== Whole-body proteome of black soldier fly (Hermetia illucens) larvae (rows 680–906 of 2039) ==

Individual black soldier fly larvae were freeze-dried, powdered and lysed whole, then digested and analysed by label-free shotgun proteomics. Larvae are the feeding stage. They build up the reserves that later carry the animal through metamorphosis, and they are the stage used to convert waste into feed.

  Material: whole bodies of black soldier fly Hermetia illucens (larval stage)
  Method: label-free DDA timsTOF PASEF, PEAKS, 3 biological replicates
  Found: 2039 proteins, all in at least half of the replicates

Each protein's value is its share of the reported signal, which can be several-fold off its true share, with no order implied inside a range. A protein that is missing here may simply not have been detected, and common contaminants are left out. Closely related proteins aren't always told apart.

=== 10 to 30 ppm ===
  UTP--glucose-1-phosphate uridylyltransferase isoform X1 (XP_037904967.1)
  myophilin (XP_037905875.1)
  alpha-N-acetylglucosaminidase (XP_037905996.1)
  uncharacterized protein LOC119648606 (XP_037906303.1)
  phosphoglucomutase (XP_037907222.1)
  catalase isoform X2 (XP_037908347.1)
  uncharacterized protein LOC119652725 (XP_037912951.1)
  protein disulfide-isomerase A3 (XP_037913368.1)
  phosphoenolpyruvate carboxykinase (XP_037914313.1)
  atypical protein kinase C isoform X2 (XP_037914339.1)
  muscle LIM protein Mlp84B-like isoform X2 (XP_037914919.1)
  cytochrome b5 (XP_037914985.1)
  lysozyme 1-like (XP_037915916.1)
  lipase member H-A-like (XP_037916020.1)
  uncharacterized protein LOC119654807 (XP_037916291.1)
  40S ribosomal protein S11 (XP_037916414.1)
  40S ribosomal protein S6 (XP_037917098.1)
  40S ribosomal protein S2 (XP_037919159.1)
  cystathionine beta-synthase-like protein (XP_037919181.1)
  fibroin heavy chain-like (XP_037920184.1)
  short-chain dehydrogenase/reductase family 16C member 6 (XP_037920467.1)
  sorbitol dehydrogenase-like isoform X2 (XP_037922948.1)
  V-type proton ATPase subunit C isoform X5 (XP_037925244.1)
  lamin Dm0-like isoform X2 (XP_037925508.1)

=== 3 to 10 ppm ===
  probable chitinase 10 (XP_037902642.1)
  glyoxylate reductase/hydroxypyruvate reductase-like (XP_037902773.1)
  prostaglandin reductase 1-like (XP_037902878.1)
  60S ribosomal protein L38 (XP_037902892.1)
  L-xylulose reductase-like (XP_037903311.1)
  D-2-hydroxyglutarate dehydrogenase mitochondrial isoform X1 (XP_037903421.1)
  non-specific lipid-transfer protein (XP_037903840.1)
  40S ribosomal protein S24 (XP_037903866.1)
  uncharacterized protein LOC119647179 (XP_037903915.1)
  uncharacterized PE-PGRS family protein PE_PGRS54-like isoform X1 (XP_037904208.1)
  spectrin beta chain non-erythrocytic 1 isoform X5 (XP_037904392.1)
  arginine kinase isoform X4 (XP_037904712.1)
  calphotin-like (XP_037904738.1)
  chondroitin proteoglycan-2-like isoform X2 (XP_037904974.1)
  unconventional myosin IC isoform X2 (XP_037905047.1)
  delta-1-pyrroline-5-carboxylate synthase (XP_037905134.1)
  endocuticle structural protein SgAbd-6-like (XP_037905279.1)
  laminin subunit gamma-1 (XP_037905387.1)
  phosphate carrier protein mitochondrial (XP_037905443.1)
  protein ERGIC-53 (XP_037905456.1)
  importin-7 (XP_037905550.1)
  brachyurin-like (XP_037905680.1)
  60S ribosomal protein L18 (XP_037905767.1)
  proliferation-associated protein 2G4 (XP_037905844.1)
  cytochrome c1 heme protein mitochondrial (XP_037906038.1)
  transmembrane protease serine 9-like (XP_037906233.1)
  serine protease 53-like (XP_037906234.1)
  uncharacterized protein LOC119648650 (XP_037906351.1)
  2-oxoglutarate dehydrogenase-like mitochondrial isoform X1 (XP_037906354.1)
  glutathione S-transferase 1-like (XP_037906500.1)
  pupal cuticle protein Edg-78E-like (XP_037906714.1)
  flexible cuticle protein 12-like (XP_037906759.1)
  peroxiredoxin-1 (XP_037907102.1)
  cuticle protein 16.5-like (XP_037907325.1)
  NADH dehydrogenase [ubiquinone] 1 alpha subcomplex subunit 9 mitochondrial (XP_037907410.1)
  60S ribosomal protein L8 (XP_037907451.1)
  succinate--CoA ligase (XP_037907554.1)
  laminin subunit alpha (XP_037907709.1)
  larval cuticle protein A3A-like (XP_037907728.1)
  serine protease inhibitor 27A (XP_037908041.1)
  pupal cuticle protein Edg-78E-like (XP_037908165.1)
  peroxiredoxin-6-like (XP_037908208.1)
  aldo-keto reductase family 1 member B1-like (XP_037908389.1)
  alcohol dehydrogenase-like (XP_037908409.1)
  cytochrome b-c1 complex subunit 8 (XP_037908493.1)
  aldo-keto reductase family 1 member B7-like (XP_037908552.1)
  uncharacterized protein LOC119650181 (XP_037908662.1)
  glutamate synthase (XP_037908862.1)
  NPC intracellular cholesterol transporter 1 isoform X3 (XP_037909345.1)
  MICOS complex subunit Mic60 isoform X3 (XP_037909382.1)
  nucleoplasmin-like protein (XP_037909440.1)
  eukaryotic initiation factor 4A (XP_037909467.1)
  sodium/potassium-transporting ATPase subunit alpha isoform X6 (XP_037909590.1)
  fructose-1 6-bisphosphatase 1 isoform X2 (XP_037910085.1)
  cullin-associated NEDD8-dissociated protein 1 (XP_037910325.1)
  dipeptidyl peptidase 3 (XP_037910480.1)
  glycine-rich RNA-binding protein 3 mitochondrial isoform X2 (XP_037910506.1)
  very long-chain specific acyl-CoA dehydrogenase mitochondrial (XP_037910511.1)
  omega-amidase NIT2-like (XP_037910556.1)
  uncharacterized protein LOC119651244 (XP_037910651.1)
  glutathione S-transferase 1-like (XP_037910694.1)
  GTP-binding protein SAR1b (XP_037910701.1)
  60S ribosomal protein L24 (XP_037910740.1)
  PDZ and LIM domain protein Zasp isoform X5 (XP_037910747.1)
  homogentisate 1 2-dioxygenase isoform X1 (XP_037910804.1)
  probable cytochrome P450 9f2 isoform X1 (XP_037910853.1)
  lysosomal alpha-mannosidase-like (XP_037910939.1)
  phosphotriesterase-related protein-like (XP_037911198.1)
  40S ribosomal protein S21 isoform X2 (XP_037911365.1)
  probable multidrug resistance-associated protein lethal(2)03659 (XP_037911371.1)
  cytochrome c oxidase subunit 4 isoform 1 mitochondrial (XP_037911845.1)
  pyruvate dehydrogenase E1 component subunit beta mitochondrial (XP_037912208.1)
  protein l(2)37Cc (XP_037912248.1)
  endochitinase (XP_037912400.1)
  beta-galactosidase-like (XP_037912605.1)
  glycogen debranching enzyme isoform X2 (XP_037912696.1)
  putative hydroxypyruvate isomerase (XP_037912865.1)
  larval cuticle protein A2B-like isoform X2 (XP_037912982.1)
  larval cuticle protein A3A-like (XP_037912993.1)
  larval cuticle protein A2B-like (XP_037913002.1)
  argininosuccinate lyase (XP_037913151.1)
  N-acetylneuraminate lyase-like (XP_037913182.1)
  adenylate kinase isoenzyme 1 isoform X1 (XP_037913186.1)
  uncharacterized protein LOC119653003 (XP_037913359.1)
  uncharacterized protein LOC119653024 (XP_037913395.1)
  eukaryotic translation initiation factor 5B-like (XP_037913552.1)
  eukaryotic translation initiation factor 3 subunit A (XP_037913588.1)
  60S ribosomal protein L22 (XP_037913868.1)
  coronin-6 isoform X2 (XP_037914157.1)
  maltase A3-like isoform X1 (XP_037914195.1)
  fumarate hydratase mitochondrial-like isoform X1 (XP_037914281.1)
  tubulointerstitial nephritis antigen-like isoform X2 (XP_037914319.1)
  phosphoenolpyruvate carboxykinase (XP_037914324.1)
  probable peroxisomal acyl-coenzyme A oxidase 1 (XP_037914331.1)
  hydroxyacyl-coenzyme A dehydrogenase mitochondrial-like (XP_037914566.1)
  pyruvate dehydrogenase E1 component subunit alpha mitochondrial-like isoform X2 (XP_037914588.1)
  T-complex protein 1 subunit theta (XP_037914749.1)
  cathepsin L (XP_037914847.1)
  eukaryotic translation initiation factor 3 subunit M (XP_037914922.1)
  protein NipSnap (XP_037914925.1)
  probable arginine--tRNA ligase cytoplasmic (XP_037914969.1)
  hypoxia up-regulated protein 1 (XP_037915011.1)
  uncharacterized protein LOC119654005 (XP_037915095.1)
  lysozyme-like (XP_037915174.1)
  60S ribosomal protein L11 isoform X2 (XP_037915296.1)
  5-oxoprolinase (XP_037915297.1)
  importin subunit alpha-3 (XP_037915382.1)
  polyadenylate-binding protein isoform X2 (XP_037915555.1)
  60S ribosomal protein L18a (XP_037915582.1)
  40S ribosomal protein S26 (XP_037915690.1)
  60S ribosomal protein L21 (XP_037915735.1)
  probable isocitrate dehydrogenase (XP_037915768.1)
  general odorant-binding protein 99a-like (XP_037915880.1)
  general odorant-binding protein 99b-like (XP_037916094.1)
  trypsin delta-like (XP_037916198.1)
  40S ribosomal protein S20 (XP_037916306.1)
  general odorant-binding protein 99b-like (XP_037916521.1)
  60S acidic ribosomal protein P1 (XP_037916560.1)
  cuticle protein (XP_037916575.1)
  general odorant-binding protein 99b-like (XP_037916589.1)
  transferrin-like (XP_037916847.1)
  probable medium-chain specific acyl-CoA dehydrogenase mitochondrial (XP_037916898.1)
  serine hydroxymethyltransferase cytosolic (XP_037916956.1)
  V-type proton ATPase subunit D 1 (XP_037917052.1)
  glucose dehydrogenase (XP_037917079.1)
  trifunctional enzyme subunit beta mitochondrial (XP_037917165.1)
  threonine--tRNA ligase 1 cytoplasmic isoform X4 (XP_037917204.1)
  uncharacterized protein LOC119655400 (XP_037917210.1)
  translationally-controlled tumor protein homolog (XP_037917290.1)
  beta-1 3-glucan-binding protein-like (XP_037917342.1)
  superoxide dismutase (XP_037917569.1)
  esterase FE4-like (XP_037917727.1)
  procathepsin L-like isoform X2 (XP_037917796.1)
  calpain-A isoform X5 (XP_037918204.1)
  uncharacterized protein LOC119656143 (XP_037918403.1)
  uncharacterized protein LOC119656151 (XP_037918414.1)
  programmed cell death 6-interacting protein (XP_037918455.1)
  ubiquitin-like modifier-activating enzyme 1 (XP_037918658.1)
  troponin T skeletal muscle isoform X1 (XP_037918741.1)
  troponin T skeletal muscle isoform X3 (XP_037918743.1)
  60S ribosomal protein L35 (XP_037918878.1)
  heat shock protein beta-1 isoform X2 (XP_037918884.1)
  neutral alpha-glucosidase AB isoform X3 (XP_037919305.1)
  putative acyl-CoA-binding protein isoform X1 (XP_037919436.1)
  aminopeptidase N-like (XP_037919689.1)
  NADH-ubiquinone oxidoreductase 75 kDa subunit mitochondrial (XP_037919718.1)
  protein obstructor-E (XP_037919796.1)
  endocuticle structural glycoprotein SgAbd-1-like (XP_037919800.1)
  coactosin-like protein (XP_037919828.1)
  endocuticle structural glycoprotein SgAbd-1-like (XP_037919961.1)
  peroxisomal multifunctional enzyme type 2 (XP_037920113.1)
  pupal cuticle protein-like (XP_037920307.1)
  probable cytochrome P450 6d5 (XP_037920393.1)
  larval cuticle protein LCP-22-like (XP_037920398.1)
  NADPH--cytochrome P450 reductase (XP_037920435.1)
  membrane-bound alkaline phosphatase (XP_037920491.1)
  V-type proton ATPase subunit d 1 (XP_037920635.1)
  alcohol dehydrogenase class-3-like isoform X2 (XP_037920651.1)
  uncharacterized protein CG45076 isoform X1 (XP_037921085.1)
  40S ribosomal protein S14 (XP_037921121.1)
  alcohol dehydrogenase class-3-like partial (XP_037921223.1)
  endocuticle structural glycoprotein SgAbd-1-like (XP_037921293.1)
  uncharacterized protein LOC119658134 (XP_037921331.1)
  thioredoxin reductase 1 mitochondrial-like isoform X2 (XP_037921521.1)
  C-1-tetrahydrofolate synthase cytoplasmic isoform X1 (XP_037922419.1)
  putative cysteine proteinase CG12163 (XP_037922819.1)
  uncharacterized protein LOC119659035 (XP_037922858.1)
  40S ribosomal protein S13 (XP_037922891.1)
  40S ribosomal protein S25 (XP_037923107.1)
  putative tricarboxylate transport protein mitochondrial (XP_037923210.1)
  serine protease inhibitor 88Ea-like isoform X2 (XP_037923407.1)
  T-complex protein 1 subunit gamma (XP_037923466.1)
  aspartate--tRNA ligase cytoplasmic (XP_037923480.1)
  hydroxysteroid dehydrogenase-like protein 2 (XP_037923508.1)
  T-complex protein 1 subunit eta (XP_037923583.1)
  NADH-ubiquinone oxidoreductase 49 kDa subunit (XP_037923667.1)
  peptidyl-prolyl cis-trans isomerase 5 (XP_037923851.1)
  cuticle protein 16.8 (XP_037923995.1)
  retinal dehydrogenase 2-like (XP_037924098.1)
  60S ribosomal protein L6 (XP_037924161.1)
  60S ribosomal protein L32 (XP_037924302.1)
  cytosolic non-specific dipeptidase (XP_037924311.1)
  protein lethal(2)essential for life (XP_037924458.1)
  V-type proton ATPase subunit G (XP_037924645.1)
  endocuticle structural glycoprotein SgAbd-5-like (XP_037924953.1)
  heterogeneous nuclear ribonucleoprotein K isoform X1 (XP_037924954.1)
  probable fatty acid-binding protein (XP_037925060.1)
  spermidine synthase-like (XP_037925127.1)
  eukaryotic translation initiation factor 2 subunit 3 (XP_037925203.1)
  collagen alpha-5(IV) chain (XP_037925287.1)
  phosphate carrier protein mitochondrial (XP_037925442.1)
  eukaryotic translation initiation factor 4 gamma 3 isoform X2 (XP_037925471.1)
  uncharacterized protein LOC119660873 (XP_037925712.1)
  hexokinase HKDC1-like (XP_037925975.1)
  plasma membrane calcium-transporting ATPase 3 isoform X7 (XP_037926051.1)
  isoleucine--tRNA ligase cytoplasmic (XP_037926160.1)
  dihydrolipoyllysine-residue acetyltransferase component of pyruvate dehydrogenase complex mitochondrial isoform X1 (XP_037926322.1)
  succinate dehydrogenase [ubiquinone] iron-sulfur subunit mitochondrial (XP_037926448.1)
  probable peroxisomal acyl-coenzyme A oxidase 1 (XP_037926471.1)
  glutamine synthetase 1 mitochondrial-like (XP_037926559.1)
  23 kDa integral membrane protein-like (XP_037926565.1)
  chitinase-3-like protein 1 (XP_037927100.1)
  ester hydrolase C11orf54 homolog (XP_037927151.1)